## Plasminogen (Plg) in Cavia porcellus

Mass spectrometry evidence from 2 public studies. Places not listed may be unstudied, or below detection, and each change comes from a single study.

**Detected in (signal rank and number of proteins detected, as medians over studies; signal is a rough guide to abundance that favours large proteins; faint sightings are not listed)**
  choroid; no. 35 of 6700 (1 study)
  sclera; no. 57 of 6100 (1 study)
  cochlea; no. 480 of 1300 (1 study)
  retina; no. 2500 of 6600 (1 study)